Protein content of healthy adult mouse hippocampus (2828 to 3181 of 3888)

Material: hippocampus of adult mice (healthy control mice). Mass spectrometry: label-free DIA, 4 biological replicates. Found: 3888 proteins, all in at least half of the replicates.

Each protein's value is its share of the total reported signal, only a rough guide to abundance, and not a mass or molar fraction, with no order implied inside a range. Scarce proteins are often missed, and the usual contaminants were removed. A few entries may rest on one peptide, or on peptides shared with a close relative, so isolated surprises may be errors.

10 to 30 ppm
ATP-dependent translocase ABCB1 (Abcb1a) [P21447]
Palmitoyl-protein thioesterase ABHD10, mitochondrial (Abhd10) [Q6PE15]
sn-1-specific diacylglycerol lipase ABHD11 (Abhd11) [Q8K4F5]
Acetyl-CoA carboxylase 1 (Acaca) [Q5SWU9]
Acetylcholinesterase (Ache) [P21836]
Malonate--CoA ligase ACSF3, mitochondrial (Acsf3) [Q3URE1]
Actin-like protein 6B (Actl6b) [Q99MR0]
Adenylate cyclase type 5 (Adcy5) [P84309]
Adhesion G protein-coupled receptor A1 (Adgra1) [Q8C4G9]
Protein argonaute-2 (Ago2) [Q8CJG0]
N-acetylglucosamine-6-phosphate deacetylase (Amdhd2) [Q8JZV7]
Annexin A2 (ANXA2) [P07355]
AP-3 complex subunit mu-1 (Ap3m1) [Q9JKC8]
Rho GTPase-activating protein 35 (Arhgap35) [Q91YM2]
Rho GTPase-activating protein 5 (Arhgap5) [P97393]
Armadillo repeat-containing X-linked protein 3 (Armcx3) [Q8BHS6]
Arginyl-tRNA--protein transferase 1 (Ate1) [Q9Z2A5]
Atlastin-3 (Atl3) [Q91YH5]
ATP synthase mitochondrial F1 complex assembly factor 1 (Atpaf1) [Q811I0]
Attractin (Atrn) [Q9WU60]
BAG family molecular chaperone regulator 2 (Bag2) [Q91YN9]
Barrier-to-autointegration factor (Banf1) [O54962]
B-cell receptor-associated protein 31 (Bcap31) [Q61335]
Bcl-2-like protein 1 (Bcl2l1) [Q64373]
Breakpoint cluster region protein (Bcr) [Q6PAJ1]
Dual E2 ubiquitin-conjugating enzyme/E3 ubiquitin-protein ligase BIRC6 (Birc6) [O88738]
Bridge-like lipid transfer protein family member 3B (Bltp3b) [A2RSJ4]
Transcription factor BTF3 (Btf3) [Q64152]
eIF5-mimic protein 1 (Bzw2) [Q2L4X1]
Complement C3 (C3) [P01027]
Carbonic anhydrase 1 (Ca1) [P13634]
Voltage-dependent N-type calcium channel subunit alpha-1B (Cacna1b) [O55017]
Voltage-dependent L-type calcium channel subunit alpha-1C (Cacna1c) [Q01815]
Voltage-dependent calcium channel gamma-3 subunit (Cacng3) [Q9JJV5]
Multifunctional protein CAD (Cad) [B2RQC6]
Calcium/calmodulin-dependent protein kinase type 1 (Camk1) [Q91YS8]
Guided entry of tail-anchored proteins factor CAMLG (Camlg) [P49070]
Coiled-coil and C2 domain-containing protein 1A (Cc2d1a) [Q8K1A6]
Coiled-coil domain-containing protein 25 (Ccdc25) [Q78PG9]
PAT complex subunit CCDC47 (Ccdc47) [Q9D024]
Copper chaperone for superoxide dismutase (Ccs) [Q9WU84]
Serine/threonine-protein kinase MRCK alpha (Cdc42bpa) [Q3UU96]
Cadherin-10 (Cdh10) [P70408]
Cadherin-8 (Cdh8) [P97291]
Cyclin-dependent kinase 14 (Cdk14) [O35495]
Cyclin-dependent kinase 16 (Cdk16) [Q04735]
Cyclin-dependent kinase inhibitor 1B (Cdkn1b) [P46414]
Centrin-2 (Cetn2) [Q9R1K9]
Chromodomain-helicase-DNA-binding protein 4 (Chd4) [Q6PDQ2]
Rab proteins geranylgeranyltransferase component A 1 (Chm) [Q9QXG2]
Charged multivesicular body protein 2a (Chmp2a) [Q9DB34]
Charged multivesicular body protein 3 (Chmp3) [Q9CQ10]
Chromatin target of PRMT1 protein (Chtop) [Q9CY57]
Citron Rho-interacting kinase (Cit) [P49025]
Cytoskeleton-associated protein 4 (Ckap4) [Q8BMK4]
CLIP-associating protein 1 (Clasp1) [Q80TV8]
H(+)/Cl(-) exchange transporter 6 (Clcn6) [O35454]
CAP-Gly domain-containing linker protein 1 (Clip1) [Q922J3]
Carboxymethylenebutenolidase homolog (Cmbl) [Q8R1G2]
Cannabinoid receptor 1 (Cnr1) [P20272]
Contactin-4 (Cntn4) [Q69Z26]
COMM domain-containing protein 6 (Commd6) [Q3V4B5]
Coatomer subunit gamma-2 (Copg2) [Q9QXK3]
Cytochrome c oxidase subunit 7A2-like, mitochondrial (Cox7a2l) [Q61387]
Serine/threonine-protein phosphatase CPPED1 (Cpped1) [Q8BFS6]
Protein disulfide isomerase Creld1 (Creld1) [Q91XD7]
Cleavage stimulation factor subunit 2 (Cstf2) [Q8BIQ5]
Catenin alpha-1 (Ctnna1) [P26231]
CTP synthase 1 (Ctps1) [P70698]
Cytohesin-1 (Cyth1) [Q9QX11]
Disheveled-associated activator of morphogenesis 1 (Daam1) [Q8BPM0]
DDB1- and CUL4-associated factor 7 (Dcaf7) [P61963]
Dephospho-CoA kinase domain-containing protein (Dcakd) [Q8BHC4]
Triacylglycerol hydrolase DDHD2 (Ddhd2) [Q80Y98]
ATP-dependent RNA helicase DDX3Y (Ddx3y) [Q62095]
ATP-dependent RNA helicase DDX42 (Ddx42) [Q810A7]
Diacylglycerol kinase theta (Dgkq) [Q6P5E8]
Trans-1,2-dihydrobenzene-1,2-diol dehydrogenase (Dhdh) [Q9DBB8]
ATP-dependent DNA/RNA helicase DHX36 (Dhx36) [Q8VHK9]
DIS3-like exonuclease 2 (Dis3l2) [Q8CI75]
Dickkopf-related protein 3 (Dkk3) [Q9QUN9]
ATP synthase subunit s, mitochondrial (Dmac2l) [Q9CRA7]
DnaJ homolog subfamily B member 2 (Dnajb2) [Q9QYI5]
DnaJ homolog subfamily B member 6 (Dnajb6) [O54946]
DnaJ homolog subfamily C member 7 (Dnajc7) [Q9QYI3]
Dedicator of cytokinesis protein 10 (Dock10) [Q8BZN6]
Dedicator of cytokinesis protein 3 (Dock3) [Q8CIQ7]
Protein DOP1B (Dop1b) [Q3UHQ6]
Dolichol-phosphate mannosyltransferase subunit 3 (Dpm3) [Q9D1Q4]
Dipeptidyl peptidase 9 (Dpp9) [Q8BVG4]
Protein Dr1 (Dr1) [Q91WV0]
Developmentally-regulated GTP-binding protein 1 (Drg1) [P32233]
Dystonin (Dst) [Q91ZU6]
Proteasome adapter and scaffold protein ECM29 (Ecpas) [Q6PDI5]
Ephrin-B3 (Efnb3) [O35393]
Eukaryotic translation initiation factor 3 subunit H (Eif3h) [Q91WK2]
Eukaryotic translation initiation factor 3 subunit M (Eif3m) [Q99JX4]
Eukaryotic translation initiation factor 4 gamma 2 (Eif4g2) [Q62448]
Elongator complex protein 3 (Elp3) [Q9CZX0]
Elongator complex protein 4 (Elp4) [Q9ER73]
Ectonucleotide pyrophosphatase/phosphodiesterase family member 7 (Enpp7/Enpp4) [Q3TIW9]
Transcription and mRNA export factor ENY2 (Eny2) [Q9JIX0]
Endoplasmic reticulum metallopeptidase 1 (Ermp1) [Q3UVK0]
Protein FAM114A2 (Fam114a2) [Q8VE88]
Protein FAM234B (Fam234b) [Q8BYI8]
F-box only protein 3 (Fbxo3) [Q9DC63]
F-box only protein 6 (Fbxo6) [Q9QZN4]
Fibrinogen gamma chain (Fgg) [Q8VCM7]
Four and a half LIM domains protein 2 (Fhl2) [O70433]
Fibrinogen C domain-containing protein 1 (Fibcd1) [A2AV25]
Filamin-A (Flna) [Q8BTM8]
Formin-like protein 2 (Fmnl2) [A2APV2]
Protein farnesyltransferase/geranylgeranyltransferase type-1 subunit alpha (Fnta) [Q61239]
Glutamyl-tRNA(Gln) amidotransferase subunit C, mitochondrial (Gatc) [Q8CBY0]
Non-lysosomal glucosylceramidase (Gba2) [Q69ZF3]
1,4-alpha-glucan-branching enzyme (Gbe1) [Q9D6Y9]
Glutamate--cysteine ligase regulatory subunit (Gclm) [O09172]
GDP-D-glucose phosphorylase 1 (Gdpgp1) [Q3TLS3]
Guided entry of tail-anchored proteins factor 1 (Get1) [Q8K0D7]
Cytokine-like nuclear factor N-PAC (Glyr1) [Q922P9]
GMP reductase 2 (Gmpr2) [Q99L27]
Glucosamine-6-phosphate deaminase 2 (Gnpda2) [Q9CRC9]
Glycerophosphocholine phosphodiesterase GPCPD1 (Gpcpd1) [Q8C0L9]
Progranulin (Grn) [P28798]
General transcription factor II-I (Gtf2i) [Q9ESZ8]
HIG1 domain family member 1A, mitochondrial (Higd1a) [Q9JLR9]
High mobility group protein HMG-I/HMG-Y (Hmga1) [P17095]
Heterogeneous nuclear ribonucleoprotein U-like protein 1 (Hnrnpul1) [Q8VDM6]
Homeodomain-only protein (Hopx) [Q78ZR5]
11-beta-hydroxysteroid dehydrogenase 1 (Hsd11b1) [P50172]
Hydroxysteroid dehydrogenase-like protein 2 (Hsdl2) [Q2TPA8]
Heat shock 70 kDa protein 13 (Hspa13) [Q8BM72]
Heat shock protein beta-1 (Hspb1) [P14602]
Serine protease HTRA1 (Htra1) [Q9QZK5]
Iduronate 2-sulfatase (Ids) [Q08890]
Scaffold protein ILK (Ilk) [O55222]
Inosine-5'-monophosphate dehydrogenase 2 (Impdh2) [P24547]
Iron-sulfur cluster assembly 1 homolog, mitochondrial (Isca1) [Q9D924]
Isochorismatase domain-containing protein 1 (Isoc1) [Q91V64]
T-cell immunomodulatory protein (Itfg1) [Q99KW9]
Integrin beta-1 (Itgb1) [P09055]
Integrin beta-8 (Itgb8) [Q0VBD0]
Protein jagunal homolog 1 (Jagn1) [Q5XKN4]
Junctophilin-1 (Jph1) [Q9ET80]
Katanin p80 WD40 repeat-containing subunit B1 (Katnb1) [Q8BG40]
Potassium voltage-gated channel subfamily A member 6 (Kcna6) [Q61923]
Kv channel-interacting protein 4 (Kcnip4) [Q6PHZ8]
Inward rectifier potassium channel 4 (Kcnj4) [P52189]
Kinesin-like protein KIF3B (Kif3b) [Q61771]
Kelch-like protein 22 (Klhl22) [Q99JN2]
Kinectin (Ktn1) [Q61595]
Kynurenine--oxoglutarate transaminase 3 (Kyat3) [Q71RI9]
Laminin subunit beta-2 (Lamb2) [Q61292]
Laminin subunit gamma-1 (Lamc1) [P02468]
Lysosome-associated membrane glycoprotein 5 (Lamp5) [Q9D387]
Phospholysine phosphohistidine inorganic pyrophosphate phosphatase (Lhpp) [Q9D7I5]
Acyl-CoA:lysophosphatidylglycerol acyltransferase 1 (Lpgat1) [Q91YX5]
Leucine-rich repeat-containing protein 40 (Lrrc40) [Q9CRC8]
Leucine-rich repeat-containing protein 4C (Lrrc4c) [Q8C031]
U6 snRNA-associated Sm-like protein LSm5 (Lsm5) [P62322]
U6 snRNA-associated Sm-like protein LSm8 (Lsm8) [Q6ZWM4]
Putative RNA-binding protein Luc7-like 2 (Luc7l2) [Q7TNC4]
Ly6/PLAUR domain-containing protein 1 (Lypd1) [Q8BLC3]
m-AAA protease-interacting protein 1, mitochondrial (Maip1) [Q8BHE8]
Mesencephalic astrocyte-derived neurotrophic factor (Manf) [Q9CXI5]
Dual specificity mitogen-activated protein kinase kinase 6 (Map2k6) [P70236]
Dual specificity mitogen-activated protein kinase kinase 7 (Map2k7) [Q8CE90]
MAP7 domain-containing protein 2 (Map7d2) [A2AG50]
MAP/microtubule affinity-regulating kinase 3 (Mark3) [Q03141]
Membrane-bound acylglycerophosphatidylinositol O-acyltransferase MBOAT7 (Mboat7) [Q8CHK3]
Methylmalonyl-CoA epimerase, mitochondrial (Mcee) [Q9D1I5]
Protein MEMO1 (Memo1) [Q91VH6]
Calcium uptake protein 1, mitochondrial (Micu1) [Q8VCX5]
Multiple inositol polyphosphate phosphatase 1 (Minpp1) [Q9Z2L6]
Protein MIX23 (Mix23) [Q8R3Q6]
Corrinoid adenosyltransferase MMAB (Mmab) [Q9D273]
Large ribosomal subunit protein bL21m (Mrpl21) [Q9D1N9]
Large ribosomal subunit protein uL4m (Mrpl4) [Q9DCU6]
Small ribosomal subunit protein uS5m (Mrps5) [Q99N87]
Methionine-R-sulfoxide reductase B2, mitochondrial (Msrb2) [Q78J03]
Cytochrome b (Mt-Cyb) [P00158]
Metallothionein-2 (Mt2) [P02798]
Phosphatidylinositol-3,5-bisphosphate 3-phosphatase MTMR2 (Mtmr2) [Q9Z2D1]
Protein MTSS 2 (Mtss2) [Q6P9S0]
Myeloid-derived growth factor (Mydgf) [Q9CPT4]
N-alpha-acetyltransferase 30 (Naa30) [Q8CES0]
N-alpha-acetyltransferase 50 (Naa50) [Q6PGB6]
N-acetylneuraminate-9-phosphate synthase (Nans) [Q99J77]
Nuclear receptor coactivator 5 (Ncoa5) [Q91W39]
Neudesin (Nenf) [Q9CQ45]
Na(+)/H(+) exchange regulatory cofactor NHE-RF2 (Nherf2) [Q9JHL1]
NHS-like protein 2 (Nhsl2) [B1AXH1]
Neuroligin 4-like (Nlgn4l) [B0F2B4]
Nucleolar protein 3 (Nol3) [Q9D1X0]
Nucleolar and coiled-body phosphoprotein 1 (Nolc1) [E9Q5C9]
Nuclear receptor-binding protein 2 (Nrbp2) [Q91V36]
Nardilysin (Nrdc) [Q8BHG1]
Neuropilin-1 (Nrp1) [P97333]
Sterol-4-alpha-carboxylate 3-dehydrogenase, decarboxylating (Nsdhl) [Q9R1J0]
Nucleobindin-1 (Nucb1) [Q02819]
Nucleobindin-2 (Nucb2) [P81117]
U8 snoRNA-decapping enzyme (Nudt16) [Q6P3D0]
Protein numb homolog (Numb) [Q9QZS3]
Nuclear pore complex protein Nup155 (Nup155) [Q99P88]
Nuclear pore complex protein Nup54 (Nup54) [Q8BTS4]
Nuclear pore complex protein Nup93 (Nup93) [Q8BJ71]
Inositol polyphosphate 5-phosphatase OCRL (Ocrl) [Q6NVF0]
Protein orai-2 (Orai2) [Q8BH10]
Oxysterol-binding protein-related protein 6 (Osbpl6) [Q8BXR9]
OTU domain-containing protein 7A (Otud7a) [Q8R554]
Peptidyl-glycine alpha-amidating monooxygenase (Pam) [P97467]
Bifunctional 3'-phosphoadenosine 5'-phosphosulfate synthase 1 (Papss1) [Q60967]
Poly(rC)-binding protein 3 (Pcbp3) [P57722]
PDZ and LIM domain protein 5 (Pdlim5) [Q8CI51]
Proenkephalin-A (Penk) [P22005]
PHD finger-like domain-containing protein 5A (Phf5a) [P83870]
Phosphatidylinositol 4-kinase type 2-alpha (Pi4k2a) [Q2TBE6]
PRKCA-binding protein (Pick1) [Q62083]
GPI-anchor transamidase component PIGS (Pigs) [Q6PD26]
Phosphatidylinositol 3-kinase catalytic subunit type 3 (Pik3c3) [Q6PF93]
Putative phospholipase B-like 2 (Plbd2) [Q3TCN2]
1-phosphatidylinositol 4,5-bisphosphate phosphodiesterase delta-1 (Plcd1) [Q8R3B1]
Plasminogen receptor (KT) (Plgrkt) [Q9D3P8]
Probable thioesterase PNKD (Pnkd) [Q69ZP3]
Podocalyxin-like protein 2 (Podxl2) [Q8CAE9]
Peptidyl-prolyl cis-trans isomerase F, mitochondrial (Ppif) [Q99KR7]
Protein phosphatase 1G (Ppm1g) [Q61074]
Protein phosphatase 1 regulatory subunit 14A (Ppp1r14a) [Q91VC7]
Serine/threonine-protein phosphatase 6 regulatory subunit 3 (Ppp6r3) [Q922D4]
Peroxiredoxin-4 (Prdx4) [O08807]
5'-AMP-activated protein kinase catalytic subunit alpha-2 (Prkaa2) [Q8BRK8]
5'-AMP-activated protein kinase subunit gamma-2 (Prkag2) [Q91WG5]
Proline dehydrogenase 1, mitochondrial (Prodh) [Q9WU79]
Proteasome activator complex subunit 2 (Psme2) [P97372]
Proteasome activator complex subunit 3 (Psme3) [P61290]
Proteasome assembly chaperone 1 (Psmg1) [Q9JK23]
Small ribosomal subunit protein mS39 (Ptcd3) [Q14C51]
Prostaglandin E synthase 2 (Ptges2) [Q8BWM0]
Peptidyl-tRNA hydrolase 2, mitochondrial (Ptrh2) [Q8R2Y8]
Small membrane A-kinase anchor protein (Q9CPS8)
Uncharacterized protein C2orf72 homolog (Q9CYS6)
KH domain-containing RNA-binding protein QKI (Qki) [Q9QYS9]
Ras-related protein Rab-27B (Rab27b) [Q99P58]
Ras-related protein Rab-2B (Rab2b) [P59279]
Ras-related protein Rab-9A (Rab9a) [Q9R0M6]
Rab GTPase-binding effector protein 1 (Rabep1) [O35551]
Rab5 GDP/GTP exchange factor (Rabgef1) [Q9JM13]
Ran-binding protein 3 (Ranbp3) [Q9CT10]
Rap guanine nucleotide exchange factor-like 1 (Rapgefl1) [Q68EF8]
Ras GTPase-activating protein 3 (Rasa3) [Q60790]
Ras-specific guanine nucleotide-releasing factor 2 (Rasgrf2) [P70392]
Retinol dehydrogenase 11 (Rdh11) [Q9QYF1]
RalBP1-associated Eps domain-containing protein 1 (Reps1) [O54916]
Reticulophagy regulator 2 (Retreg2) [Q6NS82]
Rho-related GTP-binding protein RhoF (Rhof) [Q8BYP3]
Chaperone Ric-8A (Ric8a) [Q3TIR3]
RING finger protein 11 (Rnf11) [Q9QYK7]
mRNA cap guanine-N(7) methyltransferase (Rnmt) [Q9D0L8]
Ribosomal protein eL22-like 1 (Rpl22l1) [Q9D7S7]
Regulatory-associated protein of mTOR (Rptor) [Q8K4Q0]
Ribosome-binding protein 1 (Rrbp1) [Q99PL5]
RNA 3'-terminal phosphate cyclase (RtcA) [Q9D7H3]
NAD(P)H oxidoreductase RTN4IP1, mitochondrial (Rtn4ip1) [Q924D0]
RUN domain-containing protein 3A (Rundc3a) [O08576]
RWD domain-containing protein 1 (Rwdd1) [Q9CQK7]
Protein S100-A13 (S100a13) [P97352]
Protein S100-A6 (S100a6) [P14069]
NAD(+) hydrolase SARM1 (Sarm1) [Q6PDS3]
Neuroendocrine protein 7B2 (Scg5) [P12961]
Protein SCO1 homolog, mitochondrial (Sco1) [Q5SUC9]
Stromal cell-derived factor 2 (Sdf2) [Q9DCT5]
SEC23-interacting protein (Sec23ip) [Q6NZC7]
Translocation protein SEC62 (Sec62) [Q8BU14]
Translocation protein SEC63 homolog (Sec63) [Q8VHE0]
Semaphorin-7A (Sema7a) [Q9QUR8]
Actin-histidine N-methyltransferase (Setd3) [Q91WC0]
Splicing factor 3A subunit 1 (Sf3a1) [Q8K4Z5]
Small G protein signaling modulator 1 (Sgsm1) [Q8BPQ7]
Serine hydroxymethyltransferase, mitochondrial (Shmt2) [Q9CZN7]
Superkiller complex protein 8 (Skic8) [Q9ERF3]
Zinc transporter SLC39A7 (Slc39a7) [Q31125]
Electroneutral sodium bicarbonate exchanger 1 (Slc4a8) [Q8JZR6]
Cystine/glutamate transporter (Slc7a11) [Q9WTR6]
SWI/SNF complex subunit SMARCC2 (Smarcc2) [Q6PDG5]
SWI/SNF-related matrix-associated actin-dependent regulator of chromatin subfamily E member 1 (Smarce1) [O54941]
Small integral membrane protein 1 (Smim1) [P0C8K7]
Sphingomyelin phosphodiesterase (Smpd1) [Q04519]
Cyclic GMP-AMP phosphodiesterase SMPDL3A (Smpdl3a) [P70158]
Protein-lysine N-trimethyltransferase SMYD5 (Smyd5) [Q3TYX3]
Vacuolar-sorting protein SNF8 (Snf8) [Q9CZ28]
U1 small nuclear ribonucleoprotein C (Snrpc) [Q62241]
SNW domain-containing protein 1 (Snw1) [Q9CSN1]
Sorting nexin-30 (Snx30) [Q8CE50]
Sperm-associated antigen 7 (Spag7) [Q7TNE3]
Spastin (Spast) [Q9QYY8]
Sphingosine kinase 2 (Sphk2) [Q9JIA7]
Testican-1 (Spock1) [Q62288]
Serine/arginine repetitive matrix protein 1 (Srrm1) [Q52KI8]
RNA polymerase II subunit A C-terminal domain phosphatase SSU72 (Ssu72) [Q9CY97]
Signal transducer and activator of transcription 1-alpha/beta (STAT1) [P42224]
Stromal interaction molecule 2 (Stim2) [P83093]
Serine/threonine-protein kinase 24 (Stk24) [Q99KH8]
Syntaxin-16 (Stx16) [Q8BVI5]
Syntaxin-binding protein 3 (Stxbp3) [Q60770]
Succinate--CoA ligase [GDP-forming] subunit beta, mitochondrial (Suclg2) [Q9Z2I8]
Small ubiquitin-related modifier 1 (Sumo1) [P63166]
Small ubiquitin-related modifier 2 (Sumo2) [P61957]
ATP-dependent RNA helicase SUPV3L1, mitochondrial (Supv3l1) [Q80YD1]
Synaptic vesicle 2-related protein (Svop) [Q8BFT9]
Transforming acidic coiled-coil-containing protein 1 (Tacc1) [Q6Y685]
Protein TANC1 (Tanc1) [Q0VGY8]
TBC1 domain family member 13 (Tbc1d13) [Q8R3D1]
TBC1 domain family member 17 (Tbc1d17) [Q8BYH7]
Testis-expressed protein 2 (Tex2) [Q6ZPJ0]
Protein-glutamine gamma-glutamyltransferase 2 (Tgm2) [P21981]
THO complex subunit 3 (Thoc3) [Q8VE80]
Tubulointerstitial nephritis antigen-like (Tinagl1) [Q99JR5]
Transmembrane protein 121B (Tmem121b) [Q99MX7]
Protein kish-A (Tmem167a) [Q9CR64]
Transmembrane protein 43 (Tmem43) [Q9DBS1]
Transmembrane protein 9B (Tmem9b) [Q9JJR8]
Thioredoxin-related transmembrane protein 1 (Tmx1) [Q8VBT0]
Tenascin (Tnc) [Q80YX1]
Tumor necrosis factor receptor superfamily member 21 (Tnfrsf21) [Q9EPU5]
Transportin-3 (Tnpo3) [Q6P2B1]
DNA topoisomerase 2-beta (Top2b) [Q64511]
EKC/KEOPS complex subunit Tprkb (Tprkb) [Q8QZZ7]
Trafficking protein particle complex subunit 2 (TRAPPC2) [F1SRI0]
Trafficking protein particle complex subunit 6B (Trappc6b) [Q9D289]
Tetratricopeptide repeat protein 1 (Ttc1) [Q91Z38]
Tetratricopeptide repeat protein 9A (Ttc9) [Q3V038]
NEDD8-conjugating enzyme UBE2F (Ube2f) [Q9CY34]
Protein VAC14 homolog (Vac14) [Q80WQ2]
Vesicle-associated membrane protein 7 (Vamp7) [P70280]
Spermatogenesis-defective protein 39 homolog (Vipas39) [Q8BGQ1]
Vitamin K epoxide reductase complex subunit 1-like protein 1 (Vkorc1l1) [Q6TEK5]
Vacuole membrane protein 1 (Vmp1) [Q99KU0]
Vacuolar protein sorting-associated protein 33B (Vps33b) [P59016]
Vacuolar protein sorting-associated protein 4A (Vps4a) [Q8VEJ9]
Vacuolar protein sorting-associated protein 4B (Vps4b) [P46467]
VPS9 domain-containing protein 1 (Vps9d1) [Q8C190]
Vesicle transport through interaction with t-SNAREs homolog 1A (Vti1a) [O89116]
WW domain-binding protein 11 (Wbp11) [Q923D5]
WD repeat-containing protein 26 (Wdr26) [Q8C6G8]
WD repeat-containing protein 82 (Wdr82) [Q8BFQ4]
XK-related protein 4 (Xkr4) [Q5GH67]
Y-box-binding protein 1 (Ybx1) [P62960]
YjeF N-terminal domain-containing protein 3 (Yjefn3) [F6W8I0]
YLP motif-containing protein 1 (Ylpm1) [Q9R0I7]
Protein archease (Zbtb8os) [Q505B7]
Zinc finger CCCH domain-containing protein 15 (Zc3h15) [Q3TIV5]
Protein zer-1 homolog (Zer1) [Q80ZJ6]
DBIRD complex subunit ZNF326 (Znf326) [O88291]
Zyxin (Zyx) [Q62523]